Title: C-type lectin domain family 10 member A (Clec10a), Mus musculus

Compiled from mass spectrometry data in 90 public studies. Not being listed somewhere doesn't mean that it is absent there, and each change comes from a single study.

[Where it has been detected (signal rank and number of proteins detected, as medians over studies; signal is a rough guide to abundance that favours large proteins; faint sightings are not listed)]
  bone marrow-derived dendritic cells; #310 of 2900 (2 studies, 150 to 480)
  subcutaneous white adipose tissue; #660 of 6100 (3 studies, 560 to 770)
  back skin dermis; #370 of 1900 (1 study)
  bone marrow-derived dendritic cells (Mus musculus with Murine coronavirus); #490 of 2600 (1 study)
  mast cells; #930 of 6600 (1 study)
  preosteoclasts; #980 of 5600 (1 study)
  peritoneal macrophages; #1100 of 6800 (1 study)
  adipose tissue; #1100 of 6500 (1 study)
  subcutaneous adipose tissue; #1300 of 6200 (2 studies, 1100 to 1500)
  ear dermis; #770 of 2000 (1 study)
  tendon; #1100 of 3600 (1 study)
  peritoneal exudate cells; #1200 of 4700 (1 study)
  J774A.1 cells; #1400 of 5900 (1 study)
  peritoneal mast cells; #1400 of 4700 (1 study)
  epididymal white adipose tissue; #1600 of 4800 (5 studies, 1400 to 1800)
  visceral adipose tissue; #1900 of 6400 (2 studies, 1300 to 2600)
  leukemia stem cells; #2000 of 6100 (2 studies, 760 to 3300)
  paw skin; #2200 of 6900 (2 studies, 2000 to 2500)
  cecal submucosal edema; #1200 of 2100 (1 study)
  superior mesenteric artery; #1300 of 2400 (1 study)
  dorsal root ganglion macrophages; #1200 of 1900 (1 study)
  gonadal white adipocytes; #2600 of 7600 (1 study)
  gonadal adipose tissue; #2400 of 6400 (1 study)
  aorta; #2000 of 4200 (2 studies, 1900 to 2000)
  sciatic nerve; #2500 of 6700 (4 studies, 1500 to 2800)
  mammary xenograft tumor (Homo sapiens with Mus musculus); #2800 of 8100 (1 study)
  spinal cord macrophages; #2900 of 8400 (1 study)
  diaphragm; #2600 of 6100 (1 study)
  cardiomyocytes; #2500 of 5500 (1 study)
  brown adipose tissue; #2700 of 6000 (5 studies, 2200 to 4200)
  ovary; #2700 of 5900 (1 study)
  femur; #2700 of 6200 (1 study)
  lung; #2900 of 6500 (6 studies, 1900 to 4700)
  microglia; #3200 of 7400 (3 studies, 2700 to 3400)
  pelvis; #2900 of 6100 (1 study)
  skin; #2700 of 5400 (2 studies, 730 to 4700)
  bone marrow-derived macrophages; #3200 of 6500 (3 studies, 640 to 3800)
  forearm bone; #3300 of 6400 (1 study)
  skeletal muscle; #3800 of 7500 (2 studies, 3100 to 4500)
  calvaria; #3000 of 4600 (1 study)
  heart; #3100 of 4700 (3 studies, 2100 to 3500)
  soleus muscle; #2900 of 4200 (3 studies, 1600 to 3500)
  immortalized bone marrow-derived macrophages; #3300 of 5100 (3 studies, 1400 to 4100)
  colon; #4300 of 8200 (4 studies, 2400 to 6000)
  stomach; #4300 of 7700 (1 study)
  dorsal root ganglion; #4800 of 8800 (2 studies, 4800 to 4900)
  thymus; #4800 of 7900 (2 studies, 4500 to 5000)
  thoracic aorta; #4900 of 7900 (1 study)
  bone marrow inflammatory monocytes; #4700 of 6700 (1 study)
  pancreas; #5200 of 7900 (1 study)
  intestine; #5200 of 8000 (1 study)

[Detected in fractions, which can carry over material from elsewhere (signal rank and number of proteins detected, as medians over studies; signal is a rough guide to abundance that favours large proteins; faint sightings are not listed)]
  COPI vesicles; #40 of 560 (1 study)
  adipocytes, extracellular vesicles; #280 of 1800 (1 study)
  splenic dendritic cells, plasma membrane; #290 of 1400 (1 study)
  bone marrow, membranes; #1100 of 8900 (1 study)

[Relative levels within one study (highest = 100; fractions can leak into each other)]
  subcutaneous white adipose tissue 100, gonadal adipose tissue 18, skeletal muscle 16, stomach 7, down to lung 4
  paw skin 100, sciatic nerve 94, dorsal root ganglion 37

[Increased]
  cytoplasmic fraction of bone marrow cells from INR leukemic mice co-cultured with bone marrow endothelial cells; Compound 27 Elovl1 inhibitor (5 days) vs vehicle: 1.5× (n=3)
  interscapular brown adipose tissue of mice; high-fat diet vs normal chow diet: 1.7× (n=4)
  distal colon of mice; treated vs untreated: 2.7× (n=8)
  duodenum of adult MCPT5WT x ST2f/f littermate control mice; Hpb infection (day 14) vs naive, in control mice: 2.2× (n=4)
  immortalized adult-derived mouse microglial (IMG) cells; Kdm5b knockout pool vs wild type: 1.5× (n=3)
  immortalized adult-derived mouse microglial (IMG) cells; interleukin-4 (24 h) vs untreated, in wild type cells: 7× (n=3)
  immortalized adult-derived mouse microglial (IMG) cells; interleukin-4 (24 h) vs untreated, in Kdm5b knockout cells: 6.5× (n=3)
  immortalized adult-derived mouse microglial (IMG) cells; Kdm5b knockout pool vs wild type, both with 50 mM ethanol for 24 h: 1.9× (n=3)
  immortalized bone-marrow-derived macrophages from mice; extracellular lipid IVa vs extracellular Kdo2-lipid A (1 ng/mL, 24 h): 4.7× (n=3)
  left ventricle of male C57BL/6J mice; old (20 months) vs young (3 months): 1.9× (n=5)
  lung tissue of mice; bleomycin-induced fibrosis at day 28 vs healthy day 0: 1.5× (n=4)
  cultured primary mouse mast cells; IL-4 vs untreated: 2.2× (n=4)
  cultured primary mouse mast cells; IgE and IL-4 vs untreated: 1.7× (n=4)
  acutely isolated (CD11b MACS) microglia from mice; Cln3Δex7/8 homozygous vs control, at 12 months of age: 1.6× (n=4)
  proximal colon of mice; treated vs untreated: 2× (n=8)
  mouse RAW264.7 macrophage cell line; IL-4 (48 h) vs untreated: 110× (n=3, technical repeats)
  back skin of mice; old vs young: 1.4× (n=4)
  testis of 11-month-old male mice; human aromatase overexpression (AROM+) vs wild type: 8.4× (n=3)

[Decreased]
  adipocyte-derived extracellular vesicles from epididymal white adipose tissue of male C57BL/6J mice, isolated by ultracentrifugation; obese vs lean mice, ultracentrifugation-isolated AdEVs: 1.9× (n=4)
  adipocyte-derived extracellular vesicles from epididymal white adipose tissue of male C57BL/6J mice, isolated by size-exclusion chromatography; obese vs lean mice, SEC-isolated AdEVs: 2.5× (n=4)
  tibial bone marrow of adult male C57BL/6JCrl mice; bispecific anti-sclerostin/DKK1 antibody vs vehicle, in chronic kidney disease mice: 1.7× (n=5)
  membrane fraction of bone marrow cells from INR leukemic mice cultured ex vivo; methyl beta-cyclodextrin (24 h) vs vehicle: 1.8× (n=3)
  decellularized extracellular matrix of colon from mice; DSS colitis day 10 vs healthy: 4.6× (n=5)
  Hoxb8-derived mouse macrophages; Borcs7 knockout vs vector control: 2.8× (n=8)
  immortalized bone-marrow-derived macrophages from mice; Pam3CSK4 (100 ng/mL, 6 h) vs untreated: 9.6× (n=3)
  immortalized bone-marrow-derived macrophages from mice; extracellular Kdo2-lipid A (1 ng/mL, 24 h) vs untreated: 8.4× (n=3)
  immortalized bone-marrow-derived macrophages from mice; transfected Kdo2-lipid A (1 ng/mL, 24 h) vs untreated: 2.9× (n=3)
  immortalized bone-marrow-derived macrophages from mice; Pam3CSK4 priming then transfected Kdo2-lipid A vs untreated: 14× (n=3)
  immortalized bone-marrow-derived macrophages from mice; Pam3CSK4 priming then transfected lipid IVa vs untreated: 7.8× (n=3)
  immortalized mouse macrophages with CRISPR MARCKS knockout; LPS (24 h) vs untreated, in MARCKS knockout cells: 2.8× (n=3)
  J774.2 mouse macrophage cells; Mycobacterium tuberculosis infection (MOI 5, 24 h) vs uninfected: 2.4× (n=3)
  extracellular vesicles from J774 mouse macrophage cultures; Coxiella burnetii infection vs uninfected: 2.6×
  cultured primary mouse mast cells; IgE and IL-33 vs untreated: 6.6× (n=4)
  cultured primary mouse mast cells; IgE, IL-4 and IL-33 vs untreated: 2.1× (n=4)
  preosteoclasts derived from mouse bone marrow cells cultured with M-CSF; RANKL vs no RANKL, both with M-CSF and arginine: 2.1× (n=4)
  phagosomes isolated from RAW264.7 mouse macrophages; IFN-γ activation vs resting: 2.3× (n=3)
  back skin of adult mice; imiquimod with vehicle gel vs vehicle gel only: 2× (n=6)
  subcutaneous white adipose tissue of adult male C57BL/6 mice; high-fat diet vs control diet: 2.4× (n=6)
  subcutaneous white adipose tissue of adult male C57BL/6 mice; high-fat diet in low responders vs control diet: 2.4× (n=5)

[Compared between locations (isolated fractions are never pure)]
  Mus musculus; pDC vs cDC1: quantified only in pDC (n=4)
  Mus musculus; pDC vs cDC2: 13× higher (n=4)
  soleus muscle of mice, dissected into parts; tendon vs central muscle: 4.3× higher (n=4)
  soleus muscle of mice, dissected into parts; tendon vs muscle-tendon junction: 9.2× higher (n=4)